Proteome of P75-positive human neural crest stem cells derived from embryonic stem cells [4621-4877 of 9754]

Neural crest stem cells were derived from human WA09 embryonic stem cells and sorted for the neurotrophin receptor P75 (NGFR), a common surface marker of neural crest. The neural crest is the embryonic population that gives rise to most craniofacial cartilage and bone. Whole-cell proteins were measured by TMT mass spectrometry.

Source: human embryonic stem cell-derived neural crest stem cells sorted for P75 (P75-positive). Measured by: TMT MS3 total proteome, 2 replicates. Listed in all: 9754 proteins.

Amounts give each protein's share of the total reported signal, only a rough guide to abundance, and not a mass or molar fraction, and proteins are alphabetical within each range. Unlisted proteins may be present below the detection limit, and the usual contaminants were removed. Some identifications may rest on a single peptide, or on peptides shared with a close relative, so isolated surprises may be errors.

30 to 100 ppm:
• ABCA13 [Q86UQ4]
• ACACB [O00763]
• ANKRD52 [Q8NB46]
• ARAF [P10398]
• ARHGAP28 [Q9P2N2]
• ATF2 [P15336]
• ATG9A [Q7Z3C6]
• ATP6AP1 [Q15904]
• AVL9 [Q8NBF6]
• B3GALT6 [Q96L58]
• BAG4 [O95429]
• BCHE [P06276]
• BCKDHA [P12694]
• BCL7C [Q8WUZ0]
• BDH1 [Q02338]
• BICC1 [Q9H694]
• BPGM [P07738]
• C11orf54 [Q9H0W9]
• C1D [Q13901]
• C5orf34 [Q96MH7]
• CA2 [P00918]
• CALCOCO2 [Q13137]
• CBLL1 [Q75N03]
• CBR4 [Q8N4T8]
• CD47 [Q08722]
• CD99L2 [Q8TCZ2]
• CDC123 [O75794]
• CDCA8 [Q53HL2]
• CENPE [Q02224]
• CERS2 [Q96G23]
• CFAP36 [Q96G28]
• CHPF2 [Q9P2E5]
• CLCN5 [P51795]
• CNOT8 [Q9UFF9]
• COA1 [Q9GZY4]
• COA3 [Q9Y2R0]
• COA6 [Q5JTJ3]
• COX17 [Q14061]
• CRBN [Q96SW2]
• CREB5 [Q02930]
• CRTC1 [Q6UUV9]
• CRYBG3 [Q68DQ2]
• CTSL [P07711]
• CYB5R4 [Q7L1T6]
• DAPK1 [P53355]
• DCBLD2 [Q96PD2]
• DDX19A [Q9NUU7]
• DDX31 [Q9H8H2]
• DENND10 [Q8TCE6]
• DGKA [P23743]
• DHODH [Q02127]
• DNAJC12 [Q9UKB3]
• DNASE2 [O00115]
• DNPEP [Q9ULA0]
• DSCC1 [Q9BVC3]
• EBF2 [Q9HAK2]
• EGFR [P00533]
• ELP2 [Q6IA86]
• ELP4 [Q96EB1]
• ENDOD1 [O94919]
• EPHB4 [P54760]
• EXTL2 [Q9UBQ6]
• FAM120C [Q9NX05]
• FAM168A [Q92567]
• FAM32A [Q9Y421]
• FHIP2A [Q5W0V3]
• GALNT4 [Q8N4A0]
• GAS1 [P54826]
• GID8 [Q9NWU2]
• GKAP1 [Q5VSY0]
• GLTP [Q9NZD2]
• GMEB1 [Q9Y692]
• GMFG [O60234]
• GNAI1 [P63096]
• GPD1L [Q8N335]
• HAUS3 [Q68CZ6]
• HAUS6 [Q7Z4H7]
• HAUS7 [Q99871]
• HEATR5B [Q9P2D3]
• HINT3 [Q9NQE9]
• HLA-C [P10321]
• HMMR [O75330]
• HMOX1 [P09601]
• HS2ST1 [Q7LGA3]
• HSPBP1 [Q9NZL4]
• HUS1 [O60921]
• IAH1 [Q2TAA2]
• ICE1 [Q9Y2F5]
• IFT88 [Q13099]
• INTS15 [Q96N11]
• INTS5 [Q6P9B9]
• IPO13 [O94829]
• ITGA2 [P17301]
• ITGA7 [Q13683]
• JAK1 [P23458]
• KDM4A [O75164]
• KDM5A [P29375]
• KDM8 [Q8N371]
• KDSR [Q06136]
• KHNYN [O15037]
• KIAA0319L [Q8IZA0]
• KIRREL1 [Q96J84]
• KLHDC4 [Q8TBB5]
• KSR1 [Q8IVT5]
• L3HYPDH [Q96EM0]
• L3MBTL2 [Q969R5]
• LHPP [Q9H008]
• LIG4 [P49917]
• LIX1L [Q8IVB5]
• LONP2 [Q86WA8]
• LRRC20 [Q8TCA0]
• LRWD1 [Q9UFC0]
• LZTS1 [Q9Y250]
• MAGED4 [Q96JG8]
• MAN1A1 [P33908]
• MAP3K2 [Q9Y2U5]
• MAPK9 [P45984]
• MBLAC2 [Q68D91]
• MCAT [Q8IVS2]
• MCUR1 [Q96AQ8]
• MDK [P21741]
• ME1 [P48163]
• MEAF6 [Q9HAF1]
• MED10 [Q9BTT4]
• MED22 [Q15528]
• MED30 [Q96HR3]
• METTL9 [Q9H1A3]
• MFSD10 [Q14728]
• MICU2 [Q8IYU8]
• MID1 [O15344]
• MIF [P14174]
• MKLN1 [Q9UL63]
• MOCS3 [O95396]
• MOSPD2 [Q8NHP6]
• MOXD1 [Q6UVY6]
• MRM3 [Q9HC36]
• MRPL35 [Q9NZE8]
• MRRF [Q96E11]
• MSL1 [Q68DK7]
• MTMR12 [Q9C0I1]
• MYL9 [P24844]
• NAA16 [Q6N069]
• NACAD [O15069]
• NARF [Q9UHQ1]
• NEDD4 [P46934]
• NIN [Q8N4C6]
• NLGN4X [Q8N0W4]
• NR2C1 [P13056]
• NR3C1 [P04150]
• NSD1 [Q96L73]
• NSMCE4A [Q9NXX6]
• NSUN6 [Q8TEA1]
• NTMT1 [Q9BV86]
• OSBPL6 [Q9BZF3]
• PANX2 [Q96RD6]
• PARP2 [Q9UGN5]
• PATL1 [Q86TB9]
• PCDH18 [Q9HCL0]
• PCDHGB6 [Q9Y5F9]
• PDK1 [Q15118]
• PEX1 [O43933]
• PEX3 [P56589]
• PIK3C2B [O00750]
• PIK3R1 [P27986]
• PIP4P1 [Q86T03]
• PIP5K1A [Q99755]
• PLEKHA7 [Q6IQ23]
• POLR3E [Q9NVU0]
• POTEF [A5A3E0]
• PRKAB1 [Q9Y478]
• PRMT9 [Q6P2P2]
• PRTFDC1 [Q9NRG1]
• PSMG3 [Q9BT73]
• PSTPIP2 [Q9H939]
• PTDSS1 [P48651]
• PTPRF [P10586]
• PURA [Q00577]
• PWWP2A [Q96N64]
• PYGO2 [Q9BRQ0]
• QTRT1 [Q9BXR0]
• QTRT2 [Q9H974]
• RAB3IL1 [Q8TBN0]
• RAP2B [P61225]
• RAPGEF2 [Q9Y4G8]
• RARS2 [Q5T160]
• RDH14 [Q9HBH5]
• REEP3 [Q6NUK4]
• RFT1 [Q96AA3]
• RIOX2 [Q8IUF8]
• RNF126 [Q9BV68]
• RNF181 [Q9P0P0]
• RPS6KB1 [P23443]
• RPUSD3 [Q6P087]
• RRAS [P10301]
• SCAMP3 [O14828]
• SCLY [Q96I15]
• SELENON [Q9NZV5]
• SEMA3A [Q14563]
• SENP6 [Q9GZR1]
• SERF2 [P84101]
• SLC12A7 [Q9Y666]
• SLC34A3 [Q8N130]
• SLC35B2 [Q8TB61]
• SLX9 [Q9NSI2]
• SMG7 [Q92540]
• SMIM20 [Q8N5G0]
• SORCS2 [Q96PQ0]
• SP3 [Q02447]
• SPAST [Q9UBP0]
• SPINDOC [Q9BUA3]
• SRGAP1 [Q7Z6B7]
• SSBP2 [P81877]
• SSR1 [P43307]
• STX16 [O14662]
• SUZ12 [Q15022]
• SYNJ1 [O43426]
• SYNJ2BP [P57105]
• TASOR2 [Q5VWN6]
• TBCK [Q8TEA7]
• THAP11 [Q96EK4]
• THNSL1 [Q8IYQ7]
• TMED5 [Q9Y3A6]
• TMEM181 [Q9P2C4]
• TMLHE [Q9NVH6]
• TOM1 [O60784]
• TOM1L2 [Q6ZVM7]
• TOP3A [Q13472]
• TP53I11 [O14683]
• TRAF6 [Q9Y4K3]
• TRAPPC1 [Q9Y5R8]
• TRAPPC6B [Q86SZ2]
• TRIM26 [Q12899]
• TRIM32 [Q13049]
• TSC22D2 [O75157]
• TSPAN6 [O43657]
• TTC21B [Q7Z4L5]
• TTI1 [O43156]
• UBN2 [Q6ZU65]
• UBXN6 [Q9BZV1]
• UCK2 [Q9BZX2]
• UIMC1 [Q96RL1]
• UNG [P13051]
• UQCRH [P07919]
• VPS25 [Q9BRG1]
• VPS37B [Q9H9H4]
• VPS39 [Q96JC1]
• VPS41 [P49754]
• VPS52 [Q8N1B4]
• WDFY3 [Q8IZQ1]
• WDR4 [P57081]
• WWOX [Q9NZC7]
• XPA [P23025]
• ZBTB16 [Q05516]
• ZDHHC13 [Q8IUH4]
• ZEB2 [O60315]
• ZNF148 [Q9UQR1]
• ZNF687 [Q8N1G0]